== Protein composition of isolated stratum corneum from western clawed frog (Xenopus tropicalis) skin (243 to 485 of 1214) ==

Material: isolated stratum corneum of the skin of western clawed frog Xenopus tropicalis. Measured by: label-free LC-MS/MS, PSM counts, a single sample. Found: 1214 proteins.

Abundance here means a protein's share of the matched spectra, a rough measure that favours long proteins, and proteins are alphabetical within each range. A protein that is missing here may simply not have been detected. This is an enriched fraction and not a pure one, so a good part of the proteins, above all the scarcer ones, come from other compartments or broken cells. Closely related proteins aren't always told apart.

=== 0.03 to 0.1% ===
DJ-1_PfpI domain-containing protein (A0A6I8PLK3); Diaphanous related formin 1 (A0A6I8PWD1); Carboxylic ester hydrolase (A0A6I8QGL0); EF-hand domain-containing protein (A0A803J295); CD109 molecule (A0A803K7J3); CD109 molecule (A0A803KAJ2); Alanine--tRNA ligase (aars1); ATP-binding cassette subfamily E member 1 (abce1); Acetyl-CoA acyltransferase 2 (acaa2); Long-chain specific acyl-CoA dehydrogenase, mitochondrial (acadl); Acetyl-CoA acetyltransferase, mitochondrial (acat1); Aconitate hydratase, mitochondrial (aco2); Actin-related protein 2 (actr2).
S-(hydroxymethyl)glutathione dehydrogenase (adh5); Alcohol dehydrogenase 1A (adh6); Aminolevulinate dehydratase (alad); Aldehyde dehydrogenase 6 family member A1 (aldh6a1); Aldehyde dehydrogenase (NAD(+)) (aldh7a1); Fructose-bisphosphate aldolase (aldoc); Alkaline phosphatase, liver/bone/kidney (alpl); Proteasome subunit alpha type (anapc15); Annexin (anxa7); AP complex subunit beta (ap1b1); AP-2 complex subunit alpha (ap2a1); AP complex subunit beta (ap2b1); Arp2/3 complex 34 kDa subunit (arpc2).
Actin-related protein 2/3 complex subunit 4 (arpc4); Calcium-transporting ATPase (atp2a2); ATP synthase F1 subunit delta (atp5f1d); ATP synthase subunit O, mitochondrial (atp5po); Branched-chain-amino-acid aminotransferase (bcat2); Calcium-activated neutral proteinase 2 (capn2); Capping actin protein of muscle Z-line subunit beta (capzb); Calpain inhibitor (cast); Cystathionine beta-synthase (cbs); T-complex protein 1 subunit delta (cct4); Chaperonin-containing TCP1 subunit 5 (cct5); CCT-theta (cct8); Cell division control protein 42 homolog (cdc42).
Coatomer subunit beta (copb1); Coatomer subunit beta' (copb2); Coronin (coro1c); Cytochrome c oxidase subunit 4 (cox4i2); Cytochrome c oxidase polypeptide Va (cox5a); Crystallin alpha B (cryab); Serine/threonine-protein phosphatase (csf1); Casein kinase 1 alpha 1 (csnk1a1); Cystathionine gamma-lyase (cth); RNA helicase (ddx3x); LOC100170450 protein (depdc1); Diacylglycerol kinase (dgka); Dihydrolipoyl dehydrogenase (dld).
DnaJ heat shock protein family (Hsp40) member A2 (dnaja2); Deoxyribonuclease (dnase1l2); Dynein, cytoplasmic 1, intermediate chain 2 (dync1i2); Dynein light chain (dynll1); Elongation factor 1-beta (eef1b); Eukaryotic Translation Elongation factor 1 delta (Guanine nucleotide exchange protein) (eef1d); 116 kDa U5 small nuclear ribonucleoprotein component (eftud2); Ehd4 protein (ehd4); Eukaryotic translation initiation factor 3 subunit B (eif3b); Eukaryotic translation initiation factor 3 subunit C (EIF3C); Eukaryotic translation initiation factor 3 subunit E (eif3e); Eukaryotic translation initiation factor 3 subunit I (eif3i); Eukaryotic translation initiation factor 3 subunit M (eif3m).
Eukaryotic translation initiation factor 4 gamma, 1 (eif4g1); Eukaryotic translation initiation factor 5A (eif5a); Eukaryotic translation initiation factor 6 (eif6); Echinoderm microtubule-associated protein-like 1 (eml1); Echinoderm microtubule associated protein like 2 (eml2); Endonuclease domain containing 1 (endod1); Epithelial cell adhesion molecule (epcam); Endoplasmic reticulum resident protein 44 (erp44); Electron transfer flavoprotein subunit alpha (etfa); Ethylmalonic encephalopathy 1 (ethe1); Sodium/potassium-transporting ATPase subunit alpha (F7B7Z0); Adipocyte-type fatty acid-binding protein (fabp4); Family with sequence similarity 83 member G (fam83g).
Phenylalanyl-tRNA synthetase beta subunit (farsb); Fructose-bisphosphatase (fbp1); GTPase activating protein (SH3 domain) binding protein 1 (g3bp1); UDP-glucose 4-epimerase (gale); Golgi apparatus protein 1 (glg1); Lactoylglutathione lyase (glo1); GDP-D-mannose dehydratase (gmds); Guanine nucleotide binding protein (G protein), beta polypeptide 2 (gnb1); ADP-ribosylation factor 4 (gsk3a); Actin-depolymerizing factor (gsn); Hemoglobin subunit beta-1 (hbb1); Beta-N-acetylhexosaminidase (hexdl); Hexokinase (hkdc1).
High mobility group protein 1 (hmgb1); Helix-destabilizing protein (hnrnpa1); Heterogeneous nuclear ribonucleoprotein A2/B1 (hnrnpa2b1); Heterogeneous nuclear ribonucleoprotein D-like (hnrnpdl); Hnrnph3 protein (hnrnph3); Hnrpl protein (hnrnpl); Heterochromatin protein 1 binding protein 3 (hp1bp3); Hydroxysteroid (11-beta) dehydrogenase 2 (hsd11b2); 75 kDa glucose-regulated protein (hspa9); HECT, UBA and WWE domain containing E3 ubiquitin protein ligase 1 (huwe1); Isocitrate dehydrogenase (idh1); Interleukin enhancer-binding factor 2 homolog (ilf2); Lysine--tRNA ligase (kars1).
ARP1 actin-related protein 1 homolog A (klhl32); Keratin 17 (krt17); Keratin 59 (krt59); Keratin 80 (krt80); Keratin 9, gene 1 (krt9.1); Keratin 9, gene 2 (krt9.2); Kinectin 1 (ktn1); Leucyl-tRNA synthetase (lars1); Lamin B1 (lmnb1); LIM domain 7 protein (lmo7); Catechol O-methyltransferase (LOC100135405); Glutathione S-transferase (LOC100496158); Thioredoxin (LOC100498068).
GST class-pi (LOC101730710); LOC734098 protein (LOC734098); Retinoic acid receptor responder (tazarotene induced) 1 (lxn); Core histone macro-H2A (macroh2a2); Fumarate hydratase, mitochondrial (map1lc3c); Mitogen-activated protein kinase kinase 1 (map2k1); Mitogen-activated protein kinase (mapk11); Myosin heavy chain 11 (myh11); Myosin light chain 12B (myl12b); LOC100124811 protein (myl9); Myosin VB (myo5b); Nucleosome assembly protein 1-like 1 (nap1l1); Chaperonin containing TCP1 subunit 3 (nat10).
Nucleolin (ncl); NADH:ubiquinone oxidoreductase core subunit S1 (ndufs1); Nebulette (nebl); Actin-related protein 2/3 complex subunit 1B (nnt); Aminopeptidase like 1 (npepl1); NAD(P)H dehydrogenase, quinone 1 (nqo1); NAD(P)-dependent steroid dehydrogenase-like (nsdhl); Vesicle-fusing ATPase (nsf); Cytosolic purine 5'-nucleotidase (nt5c2); 5'-nucleotidase (nt5c3a); Chloride intracellular channel 3 (ntng2); Oxoglutarate dehydrogenase (succinyl-transferring) (ogdh); Obg-like ATPase 1 (ola1).
MGC79578 protein (pa2g4); Propionyl-CoA carboxylase subunit beta (pccb); Phosphoenolpyruvate carboxykinase 2 (mitochondrial) (pck2); Protein disulfide-isomerase (pdia4); Protein disulfide-isomerase A6 (pdia6); Profilin (pfn1); D-3-phosphoglycerate dehydrogenase (phgdh); Phosphoinositide phospholipase C (plcd1); Vacuolar protein sorting-associated protein 35 (plxna2); Serine/threonine-protein phosphatase PP1-gamma catalytic subunit (ppp1cc); Serine/threonine-protein phosphatase (ppp2cb); Peroxiredoxin-5 (prdx5); Peroxiredoxin 6 (prdx6).
Pre-mRNA-processing factor 8 (prpf8); Proteasome subunit alpha type (psma2); Proteasome subunit alpha type (psma4); LOC100124849 protein (psma5); Proteasome subunit alpha type (psma7); Proteasome (Prosome, macropain) 26S subunit, ATPase, 1 (psmc1); 26S proteasome AAA-ATPase subunit RPT1 (psmc2); Proteasome (Prosome, macropain) 26S subunit, ATPase, 3 (psmc3); Proteasome 26S subunit, ATPase 5 (psmc5); Proteasome (Prosome, macropain) 26S subunit, ATPase, 6 (psmc6); 26S proteasome non-ATPase regulatory subunit 11 (psmd11); 26S proteasome non-ATPase regulatory subunit 13 (psmd13); Psmd7 protein (Psmd7).
Glutaminyl-tRNA synthetase (qars1); RAB1A, member RAS oncogene family (rab1a); RAB2A, member RAS oncogene family (rab2a); RAB5A, member RAS oncogene family (rab5a); RAB5C, member RAS oncogene family (rab5c); Ribose 5-phosphate isomerase A (rpia); Ribosomal protein L10 (rpl10); Ribosomal protein L15 (rpl15); Ribosomal protein L18 (rpl18); Ribosomal protein L5 (rpl5); 60S ribosomal protein L6 (rpl6); MGC79754 protein (rpl7); Large ribosomal subunit protein uL2 (rpl8).
Ribosomal protein L9 (rpl9); Ribosomal protein, large, P1 (rplp1); Dolichyl-diphosphooligosaccharide--protein glycosyltransferase subunit 1 (rpn1); Dolichyl-diphosphooligosaccharide--protein glycosyltransferase subunit 2 (rpn2); 40S ribosomal protein S12 (rps12); Ribosomal protein S14 (rps14); 40S ribosomal protein S15 (rps15); 40S ribosomal protein S18 (rps18); 40S ribosomal protein S2 (rps2); DNA-(apurinic or apyrimidinic site) lyase (rps3); Non-specific serine/threonine protein kinase (rps6ka1); Ribosomal protein S7 (rps7); 40S ribosomal protein S8 (rps8).
40S ribosomal protein SA (rpsa); S100 calcium binding protein A11 (s100a11); Seryl-tRNA synthetase (sars1); Succinate dehydrogenase [ubiquinone] flavoprotein subunit, mitochondrial (sdha); Protein transport protein SEC23 (sec23b); SET nuclear proto-oncogene (set); Sideroflexin 3 (sfxn3); Superoxide dismutase [Cu-Zn] (sod1); Uncharacterized protein (srp72); Signal transducer and activator of transcription (stat5b); Stress induced phosphoprotein 1 (stip1); Striatin (strn); Succinate--CoA ligase (suclg1).
Synaptotagmin binding cytoplasmic RNA interacting protein (syncrip); Transaldolase (taldo1); TAP binding protein (tapasin) (tapbp); Threonyl-tRNA synthetase (tars1); Tcn2 protein (tcn2); Transglutaminase 3 like, gene 2 (tgm3l.2); Transglutaminase 3 like, gene 7 (tgm3l.7); Transmembrane 9 superfamily member (tm9sf2); Annexin (tmtc1); Target of myb1 (Chicken) (tom1); Tropomyosin 1 (tpm1); Tropomyosin 3 (tpm3); Tpm3 protein (tpm4).
Translationally-controlled tumor protein homolog (tpt1); Tst protein (tst); Elongation factor Tu (tubb4); U2 snRNP auxiliary factor large subunit (u2af2); Ubiquitin carboxyl-terminal hydrolase (uchl3); UDP-glucose glycoprotein glucosyltransferase 1 (uggt1); Ubiquinol-cytochrome c reductase core protein 2 (uqcrc2); Valyl-tRNA synthetase (vars1); Metavinculin (vcl); Voltage-dependent anion-selective channel protein 3 (vdac3); von Willebrand factor A domain-containing 5A (vwa5a); Uncharacterized CMD superfamily member (XB22169562); Uncharacterized protein (XENTR_v90026260mg).
S_100 domain-containing protein (XENTR_v90026791mg); S_100 domain-containing protein (XENTR_v90027926mg); 60S ribosomal protein L13a (XENTR_v90028266mg); Trifunctional enzyme subunit beta, mitochondrial (XENTR_v90028292mg); UPAR/Ly6 domain-containing protein (XENTR_v900301752mg); H(+)-transporting two-sector ATPase (XENTR_v900306973mg); EF-hand domain-containing protein (XENTR_v90030840mg); RNA helicase (XENTR_v90030888mg); Nuclear factor 7 (xnf7).